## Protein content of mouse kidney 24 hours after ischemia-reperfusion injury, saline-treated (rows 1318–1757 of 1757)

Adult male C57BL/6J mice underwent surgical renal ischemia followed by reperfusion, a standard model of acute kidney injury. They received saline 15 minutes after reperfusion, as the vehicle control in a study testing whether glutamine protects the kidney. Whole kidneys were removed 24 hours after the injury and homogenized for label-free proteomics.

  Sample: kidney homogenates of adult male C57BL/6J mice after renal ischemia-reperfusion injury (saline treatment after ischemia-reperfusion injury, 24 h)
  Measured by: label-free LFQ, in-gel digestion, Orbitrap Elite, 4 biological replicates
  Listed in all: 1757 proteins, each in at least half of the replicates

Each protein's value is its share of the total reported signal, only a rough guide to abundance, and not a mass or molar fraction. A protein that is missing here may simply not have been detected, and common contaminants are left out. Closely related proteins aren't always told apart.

rank,symbol,protein,amount (ppm)
1318,Pts,6-pyruvoyl tetrahydrobiopterin synthase,25
1319,Ndufaf2,NADH dehydrogenase [ubiquinone] 1 alpha subcomplex assembly factor 2,24
1320,Ppp1r12a,Protein phosphatase 1 regulatory subunit 12A,24
1321,Trnt1,"CCA tRNA nucleotidyltransferase 1, mitochondrial",24
1322,Fhit,Bis(5'-adenosyl)-triphosphatase,24
1323,Cluh,Clustered mitochondria protein homolog,24
1324,Vars1,Valine--tRNA ligase,24
1325,Arl8a/Arl8b,ADP-ribosylation factor-like protein 8A,24
1326,Nans,N-acetylneuraminate-9-phosphate synthase,24
1327,Them4,Acyl-coenzyme A thioesterase THEM4,24
1328,A0A087WQH8,,24
1329,Pitrm1,"Presequence protease, mitochondrial",24
1330,Gns,N-acetylglucosamine-6-sulfatase,24
1331,Rbm47,RNA-binding protein 47,24
1332,Prkar1a,cAMP-dependent protein kinase type I-alpha regulatory subunit,24
1333,Eif3m,Eukaryotic translation initiation factor 3 subunit M,24
1334,Rab21,Ras-related protein Rab-21,24
1335,Fermt3,Fermitin family homolog 3,24
1336,Slc33a1,Acetyl-coenzyme A transporter 1,24
1337,Rhot1,Mitochondrial Rho GTPase 1,24
1338,Coro7,Coronin-7,24
1339,Hdhd5,Haloacid dehalogenase-like hydrolase domain-containing 5,24
1340,Them7,Novel Thioesterase superfamily domain and Saposin A-type domain containing protein (0610012H03Rik),24
1341,Mpdu1,Mannose-P-dolichol utilization defect 1 protein,24
1342,Pxmp4,Peroxisomal membrane protein 4,23
1343,Poldip2,Polymerase delta-interacting protein 2,23
1344,Micos13,MICOS complex subunit MIC13,23
1345,Msi2,RNA-binding protein Musashi homolog 2,23
1346,Hnrnpr,Heterogeneous nuclear ribonucleoprotein Q,23
1347,Asah1,Acid ceramidase,23
1348,Ctss,Cathepsin S,23
1349,Lmnb2,Lamin-B2,23
1350,Pip4k2c,Phosphatidylinositol 5-phosphate 4-kinase type-2 gamma,23
1351,Rpl28,Large ribosomal subunit protein eL28,23
1352,Slc16a1,Monocarboxylate transporter 1,23
1353,Puf60,Poly(U)-binding-splicing factor PUF60,23
1354,Eif3g,Eukaryotic translation initiation factor 3 subunit G,23
1355,Sirt5,"NAD-dependent protein deacylase sirtuin-5, mitochondrial",23
1356,Eloc,Elongin-C,23
1357,Rpl10/Rpl10l,Large ribosomal subunit protein uL16,23
1358,Ppp5c,Serine/threonine-protein phosphatase 5,23
1359,Apcs,Serum amyloid P-component,23
1360,M6pr,Cation-dependent mannose-6-phosphate receptor,23
1361,Atp6v1c1,V-type proton ATPase subunit C 1,23
1362,Ces1e,Carboxylesterase 1E,23
1363,Cops3,COP9 signalosome complex subunit 3,22
1364,Nsfl1c,NSFL1 cofactor p47,22
1365,Pgpep1,Pyroglutamyl-peptidase 1,22
1366,Sf3b3,Splicing factor 3B subunit 3,22
1367,Ap2a1,AP-2 complex subunit alpha-1,22
1368,Rab5b,Ras-related protein Rab-5B,22
1369,Atp1b3,Sodium/potassium-transporting ATPase subunit beta-3,22
1370,Glrx,Glutaredoxin-1,22
1371,U2af1,Splicing factor U2AF 35 kDa subunit,22
1372,Slc25a21,Mitochondrial 2-oxodicarboxylate carrier,22
1373,Tpm4,Tropomyosin alpha-4 chain,22
1374,Tax1bp3,Tax1-binding protein 3,22
1375,Ddx17,Probable ATP-dependent RNA helicase DDX17,22
1376,Pmpcb,Mitochondrial-processing peptidase subunit beta,22
1377,Bsnd,Barttin,22
1378,Ddah2,Putative hydrolase DDAH2,22
1379,Rpl13a,Large ribosomal subunit protein uL13,22
1380,Sec22b,Vesicle-trafficking protein SEC22b,22
1381,Vnn1,Pantetheinase,22
1382,Sh3bgrl,Adapter Sh3bgrl,22
1383,Rars2,"Probable arginine--tRNA ligase, mitochondrial",22
1384,Anp32e,Acidic leucine-rich nuclear phosphoprotein 32 family member E,22
1385,Amn,Protein amnionless,22
1386,Cops6,COP9 signalosome complex subunit 6,22
1387,Rab5a,Ras-related protein Rab-5A,21
1388,Purb,Transcriptional regulator protein Pur-beta,21
1389,Lin7c,Protein lin-7 homolog C,21
1390,Treh,Trehalase,21
1391,Tomm70,Mitochondrial import receptor subunit TOM70,21
1392,Upf1,Regulator of nonsense transcripts 1,21
1393,Cops5,COP9 signalosome complex subunit 5,21
1394,Tm9sf3,Transmembrane 9 superfamily member 3,21
1395,Ccdc51,Mitochondrial potassium channel,21
1396,Cacybp,Calcyclin-binding protein,21
1397,Txnrd3,Thioredoxin reductase 3,21
1398,Cox7a2,"Cytochrome c oxidase subunit 7A2, mitochondrial",21
1399,Nipsnap3b,Protein NipSnap homolog 3B,21
1400,Rtn4ip1,"NAD(P)H oxidoreductase RTN4IP1, mitochondrial",21
1401,Glod5,Glyoxalase domain-containing protein 5,21
1402,Hspa12a,Heat shock 70 kDa protein 12A,21
1403,Ctbp1,C-terminal-binding protein 1,21
1404,Abcb8,Mitochondrial potassium channel ATP-binding subunit,21
1405,Rbmx/Rbmxl1,"RNA-binding motif protein, X chromosome",21
1406,RTRAF,"RNA transcription, translation and transport factor protein",21
1407,Rheb,GTP-binding protein Rheb,21
1408,C5,Complement C5,21
1409,Pabpc4,Polyadenylate-binding protein,21
1410,Hmcn2,Hemicentin-2,21
1411,Mrpl23,Large ribosomal subunit protein uL23m,20
1412,Ap2s1,AP-2 complex subunit sigma,20
1413,Bpifa2,BPI fold-containing family A member 2,20
1414,Ush1c,Harmonin,20
1415,Fam210a,Protein FAM210A,20
1416,Snx4,Sorting nexin-4,20
1417,Timm23,Mitochondrial import inner membrane translocase subunit Tim23,20
1418,Osbpl8,Oxysterol-binding protein-related protein 8,20
1419,Man2b1,Lysosomal alpha-mannosidase,20
1420,Bcl2l13,Bcl-2-like protein 13,20
1421,Erap1,Endoplasmic reticulum aminopeptidase 1,20
1422,Cavin1,Caveolae-associated protein 1,20
1423,Ndufb8,"NADH dehydrogenase [ubiquinone] 1 beta subcomplex subunit 8, mitochondrial",20
1424,Impdh2,Inosine-5'-monophosphate dehydrogenase 2,20
1425,Sfxn2,Sideroflexin-2,20
1426,Cox20,"Cytochrome c oxidase assembly protein COX20, mitochondrial",20
1427,Dera,Deoxyribose-phosphate aldolase,20
1428,Cd34,Hematopoietic progenitor cell antigen CD34,20
1429,Decr2,"Peroxisomal 2,4-dienoyl-CoA reductase [(3E)-enoyl-CoA-producing]",20
1430,Clpb,Mitochondrial disaggregase,19
1431,Gps1,COP9 signalosome complex subunit 1,19
1432,Stx7,Syntaxin-7,19
1433,Naga,Alpha-N-acetylgalactosaminidase,19
1434,Sirt3,NAD-dependent protein deacetylase sirtuin-3,19
1435,Srp72,Signal recognition particle subunit SRP72,19
1436,Akr1b7,Aldo-keto reductase family 1 member B7,19
1437,Fus,RNA-binding protein FUS,19
1438,Eif4g1,Eukaryotic translation initiation factor 4 gamma 1,19
1439,Pck2,"Phosphoenolpyruvate carboxykinase [GTP], mitochondrial",19
1440,Ctnnd1,Catenin delta-1,19
1441,Hdac1/Hdac2,Histone deacetylase 1,19
1442,Aldh16a1,Aldehyde dehydrogenase family 16 member A1,19
1443,Pgrmc1,Membrane-associated progesterone receptor component 1,19
1444,Ptpn6,Tyrosine-protein phosphatase non-receptor type 6,18
1445,Glrx3,Glutaredoxin-3,18
1446,Havcr1,Hepatitis A virus cellular receptor 1 homolog,18
1447,Ube2m,NEDD8-conjugating enzyme Ubc12,18
1448,Itpa,Inosine triphosphate pyrophosphatase,18
1449,Guk1,Guanylate kinase,18
1450,Ptpn23,Tyrosine-protein phosphatase non-receptor type 23,18
1451,Ndufaf1,"Complex I intermediate-associated protein 30, mitochondrial",18
1452,Pxmp2,Peroxisomal membrane protein 2,18
1453,Maip1,"m-AAA protease-interacting protein 1, mitochondrial",18
1454,Ckb,Creatine kinase B-type,18
1455,Mrps23,Small ribosomal subunit protein mS23,18
1456,Prkag1,5'-AMP-activated protein kinase subunit gamma-1,18
1457,Chia,Acidic mammalian chitinase,18
1458,Tjp2,Tight junction protein 2,18
1459,Acss3,"Acyl-CoA synthetase short-chain family member 3, mitochondrial",18
1460,FRRS1,Ferric-chelate reductase 1,18
1461,Ces1,Liver carboxylesterase 1,18
1462,Usp10,Ubiquitin carboxyl-terminal hydrolase 10,18
1463,Cyp7b1,Cytochrome P450 7B1,18
1464,Cops2,COP9 signalosome complex subunit 2,17
1465,Crym,Ketimine reductase mu-crystallin,17
1466,Acbd3,Golgi resident protein GCP60,17
1467,Arpc5l,Actin-related protein 2/3 complex subunit 5-like protein,17
1468,Actn1,Alpha-actinin-1,17
1469,Fdxr,"NADPH:adrenodoxin oxidoreductase, mitochondrial",17
1470,Skp1,S-phase kinase-associated protein 1,17
1471,Rpl18a,Large ribosomal subunit protein eL20,17
1472,Ccs,Copper chaperone for superoxide dismutase,17
1473,Mars1,"Methionine--tRNA ligase, cytoplasmic",17
1474,Myl6,Myosin light polypeptide 6,17
1475,Tars1,"Threonine--tRNA ligase 1, cytoplasmic",17
1476,Ncln,BOS complex subunit NCLN,17
1477,Eif4h,Eukaryotic translation initiation factor 4H,17
1478,Ube2l3,Ubiquitin-conjugating enzyme E2 L3,17
1479,Vamp3/Vamp2,Vesicle-associated membrane protein 3,17
1480,Oxsr1,Serine/threonine-protein kinase OSR1,17
1481,Magohb/Magoh,Protein mago nashi homolog 2,17
1482,Sntb2,Beta-2-syntrophin,17
1483,Prmt1,Protein arginine N-methyltransferase 1,17
1484,Rab35,Ras-related protein Rab-35,17
1485,Sf3b1,Splicing factor 3B subunit 1,17
1486,Rps26,Small ribosomal subunit protein eS26,16
1487,Ppp6c,Serine/threonine-protein phosphatase 6 catalytic subunit,16
1488,Psme2,Proteasome activator complex subunit 2,16
1489,Ahsa1,Activator of 90 kDa heat shock protein ATPase homolog 1,16
1490,Ilf3,Interleukin enhancer-binding factor 3,16
1491,Eftud2,116 kDa U5 small nuclear ribonucleoprotein component,16
1492,Sephs1,"Selenide, water dikinase 1",16
1493,Nagk,N-acetyl-D-glucosamine kinase,16
1494,Psat1,Phosphoserine aminotransferase,16
1495,Mri1,Methylthioribose-1-phosphate isomerase,16
1496,Acsf2,"Medium-chain acyl-CoA ligase ACSF2, mitochondrial",16
1497,Pdk1,"[Pyruvate dehydrogenase (acetyl-transferring)] kinase isozyme 1, mitochondrial",16
1498,Slc22a1,Solute carrier family 22 member 1,16
1499,Timm8b,Mitochondrial import inner membrane translocase subunit Tim8 B,16
1500,Mrpl18,Large ribosomal subunit protein uL18m,16
1501,Plbd2,Putative phospholipase B-like 2,16
1502,Psmb8,Proteasome subunit beta type-8,16
1503,Tspan8,Tetraspanin-8,16
1504,Aarsd1,Alanyl-tRNA editing protein Aarsd1,16
1505,Tnpo1,Transportin-1,16
1506,Cd47,Leukocyte surface antigen CD47,16
1507,Rbbp9,Serine hydrolase RBBP9,16
1508,Eif2a,Eukaryotic translation initiation factor 2A,15
1509,Pcmt1,Protein-L-isoaspartate(D-aspartate) O-methyltransferase,15
1510,C4b,Complement C4-B,15
1511,Ptbp3,Polypyrimidine tract-binding protein 3,15
1512,Ykt6,Synaptobrevin homolog YKT6,15
1513,Ncstn,Nicastrin,15
1514,Rpl17,Large ribosomal subunit protein uL22,15
1515,Trim28,Transcription intermediary factor 1-beta,15
1516,Hspb1,Heat shock protein beta-1,15
1517,Gfus,GDP-L-fucose synthase,15
1518,Coro1a,Coronin-1A,15
1519,Gcnt1,"Beta-1,3-galactosyl-O-glycosyl-glycoprotein beta-1,6-N-acetylglucosaminyltransferase",15
1520,Igkc,Immunoglobulin kappa constant,15
1521,Hacl1,2-hydroxyacyl-CoA lyase 1,15
1522,Fkbp5,Peptidyl-prolyl cis-trans isomerase FKBP5,15
1523,Commd2,COMM domain-containing protein 2,15
1524,Pyroxd2,Pyridine nucleotide-disulfide oxidoreductase domain-containing protein 2,15
1525,Manba,Beta-mannosidase,14
1526,Tollip,Toll-interacting protein,14
1527,Pgrmc2,Membrane-associated progesterone receptor component 2,14
1528,Gnai1,Guanine nucleotide-binding protein G(i) subunit alpha-1,14
1529,Rtn4,Reticulon-4,14
1530,Rala,Ras-related protein Ral-A,14
1531,Hip1r,Huntingtin-interacting protein 1-related protein,14
1532,Septin9,Septin-9,14
1533,Slc43a2,Large neutral amino acids transporter small subunit 4,14
1534,Endog,"Endonuclease G, mitochondrial",14
1535,Rpl23a,Large ribosomal subunit protein uL23,14
1536,Coa7,Cytochrome c oxidase assembly factor 7,14
1537,Mpi,Mannose-6-phosphate isomerase,14
1538,Ddx21,Nucleolar RNA helicase 2,14
1539,Stat3,Signal transducer and activator of transcription 3,14
1540,Lman1,Protein ERGIC-53,14
1541,Mgam,"Sucrase-isomaltase, intestinal",14
1542,Coq3,"Ubiquinone biosynthesis O-methyltransferase, mitochondrial",14
1543,Sugt1,Protein SGT1 homolog,14
1544,Itgav,Integrin alpha-V,14
1545,Vapb/Vapa,Vesicle-associated membrane protein-associated protein B,14
1546,Akr1c13,Aldo-keto reductase family 1 member C13,14
1547,Mtnd5,NADH-ubiquinone oxidoreductase chain 5,14
1548,Mrpl21,Large ribosomal subunit protein bL21m,14
1549,Slc12a3,Solute carrier family 12 member 3,14
1550,Xdh,Xanthine dehydrogenase/oxidase,14
1551,Slc25a45,Solute carrier family 25 member 45,14
1552,Tmx1,Thioredoxin-related transmembrane protein 1,14
1553,Ipo7,Importin-7,14
1554,Klc4,Kinesin light chain 4,13
1555,Ankfy1,Rabankyrin-5,13
1556,Ephx1,Epoxide hydrolase 1,13
1557,L3hypdh,Trans-L-3-hydroxyproline dehydratase,13
1558,Sqstm1,Sequestosome-1,13
1559,Tm9sf2,Transmembrane 9 superfamily member 2,13
1560,Lipa,Lysosomal acid lipase/cholesteryl ester hydrolase,13
1561,Nudt14,Uridine diphosphate glucose pyrophosphatase NUDT14,13
1562,Niban2,Protein Niban 2,13
1563,Manf,Mesencephalic astrocyte-derived neurotrophic factor,13
1564,Hdhd2,Haloacid dehalogenase-like hydrolase domain-containing protein 2,13
1565,Parp14,Protein mono-ADP-ribosyltransferase PARP14,13
1566,Ptgr1,Prostaglandin reductase 1,13
1567,Cab39l,Calcium-binding protein 39-like,13
1568,Ipo5,Importin-5,13
1569,QNG1,Queuosine 5'-phosphate N-glycosylase/hydrolase,13
1570,Adss1,Adenylosuccinate synthetase isozyme 1,13
1571,Dap3,Small ribosomal subunit protein mS29,13
1572,Tmco1,Calcium load-activated calcium channel,13
1573,Ergic1,Endoplasmic reticulum-Golgi intermediate compartment protein 1,13
1574,Prelp,Prolargin,13
1575,Sorbs1,Sorbin and SH3 domain-containing protein 1,13
1576,Nudt12,NAD-capped RNA hydrolase NUDT12,13
1577,Atl3,Atlastin-3,13
1578,Aimp1,Aminoacyl tRNA synthase complex-interacting multifunctional protein 1,13
1579,Hm13,Signal peptide peptidase,12
1580,Gmppb,Mannose-1-phosphate guanylyltransferase catalytic subunit beta,12
1581,Ero1a,ERO1-like protein alpha,12
1582,Mrpl37,Large ribosomal subunit protein mL37,12
1583,Mtnd4,NADH-ubiquinone oxidoreductase chain 4,12
1584,Mvd,Diphosphomevalonate decarboxylase,12
1585,Cobll1,Cordon-bleu protein-like 1,12
1586,Sod3,Extracellular superoxide dismutase [Cu-Zn],12
1587,Ppt2,Lysosomal thioesterase PPT2,12
1588,Skic8,Superkiller complex protein 8,12
1589,Hint3,Adenosine 5'-monophosphoramidase HINT3,12
1590,Sh3bgrl2,SH3 domain-binding glutamic acid-rich-like protein 2,12
1591,Tha1,L-threonine aldolase,12
1592,Mrpl39,Large ribosomal subunit protein mL39,12
1593,Eipr1,EARP and GARP complex-interacting protein 1,12
1594,Vill,Villin-like protein,12
1595,Opa3,Optic atrophy 3 protein homolog,12
1596,Fbxo22,F-box only protein 22,12
1597,Hnrnpul1,Heterogeneous nuclear ribonucleoprotein U-like protein 1,12
1598,Prps1,Ribose-phosphate pyrophosphokinase 1,11
1599,Memo1,Protein MEMO1,11
1600,Setd3,Actin-histidine N-methyltransferase,11
1601,Fn3krp,Ketosamine-3-kinase,11
1602,Smarcc2,SWI/SNF complex subunit SMARCC2,11
1603,Ociad1,OCIA domain-containing protein 1,11
1604,Epb41l5,Band 4.1-like protein 5,11
1605,Ndufaf7,"Protein arginine methyltransferase NDUFAF7, mitochondrial",11
1606,Slco1a6,Solute carrier organic anion transporter family member 1A6,11
1607,Igha,Immunoglobulin heavy constant alpha,11
1608,Pcyt1a,Choline-phosphate cytidylyltransferase A,11
1609,Cgnl1,Cingulin-like protein 1,11
1610,Plec,Plectin,11
1611,Rpia,Ribose-5-phosphate isomerase,11
1612,Pak2/Pak3/Pak1,Serine/threonine-protein kinase PAK 2,11
1613,Rabggta,Geranylgeranyl transferase type-2 subunit alpha,11
1614,C7,Complement component C7,11
1615,Grb2,Growth factor receptor-bound protein 2,11
1616,Asph,Aspartyl/asparaginyl beta-hydroxylase,11
1617,Shpk,Sedoheptulokinase,11
1618,Scyl2,SCY1-like protein 2,11
1619,Diablo,Diablo IAP-binding mitochondrial protein,11
1620,Spcs3,Signal peptidase complex subunit 3,11
1621,Emc2,ER membrane protein complex subunit 2,11
1622,Pdxdc1,Pyridoxal-dependent decarboxylase domain-containing protein 1,11
1623,Golga2,Golgin subfamily A member 2,11
1624,Ctbp2,C-terminal-binding protein 2,10
1625,Ssb,Lupus La protein homolog,10
1626,Gng12,Guanine nucleotide-binding protein G(I)/G(S)/G(O) subunit gamma-12,10
1627,Tomm22,Mitochondrial import receptor subunit TOM22 homolog,10
1628,Cpb1,Carboxypeptidase B,10
1629,Usp9x,Ubiquitin carboxyl-terminal hydrolase 9X,10
1630,Tsnax,Translin-associated protein X,10
1631,Dctn4,Dynactin subunit 4,10
1632,Lamtor2,Ragulator complex protein LAMTOR2,10
1633,Ighg2c,Ig gamma-2A chain C region secreted form,10
1634,Gfm2,"Ribosome-releasing factor 2, mitochondrial",9.9
1635,Inhca,Inhibitor of carbonic anhydrase,9.9
1636,Lars2,"Probable leucine--tRNA ligase, mitochondrial",9.9
1637,Azgp1,Zinc-alpha-2-glycoprotein,9.9
1638,Cbx1/Cbx3,Chromobox protein homolog 1,9.9
1639,Hspa4l,Heat shock 70 kDa protein 4L,9.8
1640,Prpsap1,Phosphoribosyl pyrophosphate synthase-associated protein 1,9.7
1641,Mrpl9,Large ribosomal subunit protein bL9m,9.6
1642,Nop56,Nucleolar protein 56,9.6
1643,Obp1b,Odorant-binding protein 1b,9.6
1644,Uchl5,Ubiquitin carboxyl-terminal hydrolase isozyme L5,9.5
1645,Wdr13,WD repeat-containing protein 13,9.5
1646,Plrg1,Pleiotropic regulator 1,9.5
1647,Gnpnat1,Glucosamine 6-phosphate N-acetyltransferase,9.5
1648,Tmem30a,Cell cycle control protein 50A,9.5
1649,Cpt1b,"Carnitine O-palmitoyltransferase 1, muscle isoform",9.5
1650,Ndrg2,Protein NDRG2,9.5
1651,Cadm4,Cell adhesion molecule 4,9.4
1652,Bcap31,B-cell receptor-associated protein 31,9.4
1653,Rpl32,Large ribosomal subunit protein eL32,9.3
1654,Eif4e,Eukaryotic translation initiation factor 4E,9.3
1655,C8b,Complement component C8 beta chain,9.2
1656,Chchd6,MICOS complex subunit Mic25,9.2
1657,Mcat,"Malonyl-CoA-acyl carrier protein transacylase, mitochondrial",9.1
1658,Sec23ip,SEC23-interacting protein,9.1
1659,Me3,"NADP-dependent malic enzyme, mitochondrial",9.1
1660,Aldh1a1,Aldehyde dehydrogenase 1A1,9.1
1661,Rbm39,RNA-binding protein 39,9
1662,Fxr1,RNA-binding protein FXR1,9
1663,Cds2,Phosphatidate cytidylyltransferase 2,8.9
1664,Fars2,"Phenylalanine--tRNA ligase, mitochondrial",8.9
1665,Ilf2,Interleukin enhancer-binding factor 2,8.9
1666,Mtif2,"Translation initiation factor IF-2, mitochondrial",8.9
1667,Eps8,Epidermal growth factor receptor kinase substrate 8,8.9
1668,C9,Complement component C9,8.8
1669,C8g,Complement component C8 gamma chain,8.8
1670,Mtres1,Mitochondrial transcription rescue factor 1,8.8
1671,Icam1,Intercellular adhesion molecule 1,8.7
1672,Stk25/Stk24/Stk26,Serine/threonine-protein kinase 25,8.6
1673,Ythdf3,YTH domain-containing family protein 3,8.6
1674,Rer1,Protein RER1,8.5
1675,Pea15,Astrocytic phosphoprotein PEA-15,8.4
1676,Brcc3,Lys-63-specific deubiquitinase BRCC36,8.4
1677,Fabp5,Fatty acid-binding protein 5,8.4
1678,Nploc4,Nuclear protein localization protein 4 homolog,8.4
1679,Mttp,Microsomal triglyceride transfer protein large subunit,8.3
1680,Ptgs1,Prostaglandin G/H synthase 1,8.3
1681,Gmds,"GDP-mannose 4,6 dehydratase",8.3
1682,Numa1,Nuclear mitotic apparatus protein 1,8.2
1683,Clptm1,Putative lipid scramblase CLPTM1,8.1
1684,Serpind1,Heparin cofactor 2,8
1685,Ttll12,Tubulin--tyrosine ligase-like protein 12,8
1686,Plxdc2,Plexin domain-containing protein 2,8
1687,Mtco1,Cytochrome c oxidase subunit 1,7.9
1688,Sptlc2,Serine palmitoyltransferase 2,7.9
1689,Trappc4,Trafficking protein particle complex subunit 4,7.9
1690,Rpl37a,Large ribosomal subunit protein eL43,7.8
1691,Wdfy1,WD repeat and FYVE domain-containing protein 1,7.8
1692,Lsm3,U6 snRNA-associated Sm-like protein LSm3,7.7
1693,Aimp2,Aminoacyl tRNA synthase complex-interacting multifunctional protein 2,7.7
1694,Phyhd1,Phytanoyl-CoA dioxygenase domain-containing protein 1,7.6
1695,Pygl,"Glycogen phosphorylase, liver form",7.6
1696,Kpna4,Importin subunit alpha-3,7.5
1697,Dazap1,DAZ-associated protein 1,7.5
1698,Tram1,Translocating chain-associated membrane protein 1,7.5
1699,Mrpl48,Large ribosomal subunit protein mL48,7.5
1700,Cul5,Cullin-5,7.4
1701,Fuca2,Plasma alpha-L-fucosidase,7.3
1702,Psmd4,26S proteasome non-ATPase regulatory subunit 4,7.3
1703,Hmox2,Heme oxygenase 2,7.3
1704,Abcf1,ATP-binding cassette sub-family F member 1,7.2
1705,Slc5a12,Sodium-coupled monocarboxylate transporter 2,7.2
1706,Mtch1,Mitochondrial carrier homolog 1,7.1
1707,Snx17,Sorting nexin-17,7
1708,Afg1l,AFG1-like ATPase,7
1709,Nup54,Nuclear pore complex protein Nup54,7
1710,Pitpnb,Phosphatidylinositol transfer protein beta isoform,7
1711,Lgals3bp,Galectin-3-binding protein,6.9
1712,Tbrg4,FAST kinase domain-containing protein 4,6.8
1713,Unc119b,Protein unc-119 homolog B,6.8
1714,Serpina10,Protein Z-dependent protease inhibitor,6.8
1715,Clcn5/Clcn3/Clcn4,H(+)/Cl(-) exchange transporter 5,6.6
1716,Ublcp1,Ubiquitin-like domain-containing CTD phosphatase 1,6.5
1717,Fhl1,Four and a half LIM domains protein 1,6.4
1718,H2-D1/H2-Q8/H2-Q7/…,"H-2 class I histocompatibility antigen, D-B alpha chain",6.3
1719,Necap2,Adaptin ear-binding coat-associated protein 2,6.3
1720,Mavs,Mitochondrial antiviral-signaling protein,6.3
1721,Sgpl1,Sphingosine-1-phosphate lyase 1,6.3
1722,Slc2a1,"Solute carrier family 2, facilitated glucose transporter member 1",6
1723,Ranbp3,Ran-binding protein 3,5.7
1724,Eif4g2,Eukaryotic translation initiation factor 4 gamma 2,5.6
1725,Cars1,"Cysteine--tRNA ligase, cytoplasmic",5.4
1726,Cmas,N-acylneuraminate cytidylyltransferase,5.4
1727,Taco1,Translational activator of cytochrome c oxidase 1,5.3
1728,Acsl4,Long-chain-fatty-acid--CoA ligase 4,5.2
1729,Apex1,DNA repair nuclease/redox regulator APEX1,5
1730,Atpaf1,ATP synthase mitochondrial F1 complex assembly factor 1,4.9
1731,Rhot2,Mitochondrial Rho GTPase 2,4.8
1732,Commd7,COMM domain-containing protein 7,4.8
1733,Serpinf1,Pigment epithelium-derived factor,4.7
1734,Fbp2,"Fructose-1,6-bisphosphatase isozyme 2",4.7
1735,Phpt1,14 kDa phosphohistidine phosphatase,4.6
1736,Ppp3ca/Ppp3cb,Protein phosphatase 3 catalytic subunit alpha,4.6
1737,Cul3,Cullin-3,4.5
1738,Nmt1,Glycylpeptide N-tetradecanoyltransferase 1,4.5
1739,Ppme1,Protein phosphatase methylesterase 1,4.4
1740,Abraxas2,BRISC complex subunit Abraxas 2,4.2
1741,Endod1,Endonuclease domain-containing 1 protein,4.2
1742,Ctbs,Di-N-acetylchitobiase,4.2
1743,Vps36,Vacuolar protein-sorting-associated protein 36,3.9
1744,Cyp4a12b/Cyp4a12a,Cytochrome P450 4A12B,3.8
1745,Amy1,Alpha-amylase 1,3.8
1746,Map2k2,Dual specificity mitogen-activated protein kinase kinase 2,3.8
1747,Pcbd2,Pterin-4-alpha-carbinolamine dehydratase 2,3.7
1748,Ppp1r21,Protein phosphatase 1 regulatory subunit 21,3.6
1749,Gfpt1,Glutamine--fructose-6-phosphate aminotransferase [isomerizing] 1,3.3
1750,Osbp,Oxysterol-binding protein 1,3.2
1751,Lamc1,Laminin subunit gamma-1,3.2
1752,Vasp,Vasodilator-stimulated phosphoprotein,2.8
1753,Osbpl6,Oxysterol-binding protein-related protein 6,2.8
1754,Mrps34,Small ribosomal subunit protein mS34,2.7
1755,Hnrnpdl,Heterogeneous nuclear ribonucleoprotein D-like,2.4
1756,Clmn,Calmin,2.3
1757,Lbr,Delta(14)-sterol reductase LBR,2.1